Drosophila melanogaster Secretory 24CD, isoform C (Sec24CD)

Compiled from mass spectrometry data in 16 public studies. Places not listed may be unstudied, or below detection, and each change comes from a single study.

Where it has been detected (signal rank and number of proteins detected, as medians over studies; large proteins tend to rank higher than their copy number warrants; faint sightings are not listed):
- S2R+ cells  rank 87 of 4200 (1 study)
- prepupa  rank 830 of 6900 (1 study)
- S2 cells (Drosophila melanogaster with Cricket paralysis virus)  rank 370 of 1400 (1 study)
- S2 cells  rank 380 of 1400 (1 study)
- testis  rank 870 of 5700 (1 study)
- head  rank 1000 of 5300 (3 studies, 910 to 1300)
- embryo  rank 580 of 1600 (1 study)
- larva  rank 1100 of 5100 (2 studies, 850 to 1300)
- midgut  rank 610 of 1400 (3 studies, 320 to 790)
- flight muscle  rank 1200 of 2200 (1 study)

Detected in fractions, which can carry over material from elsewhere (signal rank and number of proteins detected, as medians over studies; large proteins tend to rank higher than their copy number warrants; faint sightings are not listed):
- L2-4 cells, cytoplasm  rank 390 of 3300 (1 study)
- S2 cells, lipid droplets  rank 520 of 4100 (1 study)
- L2-4 cells, membranes  rank 590 of 3900 (1 study)
- L2-4 cells, soluble nuclear extract  rank 640 of 3800 (1 study)
- L2-4 cells, chromatin  rank 790 of 3400 (1 study)

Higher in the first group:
- salm knockdown vs wild type [indirect flight muscles of adult Drosophila melanogaster]: 1.7x (n=2)

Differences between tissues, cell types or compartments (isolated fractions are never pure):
- jump muscle vs flight muscle [Drosophila melanogaster]: 1.7x higher (n=2)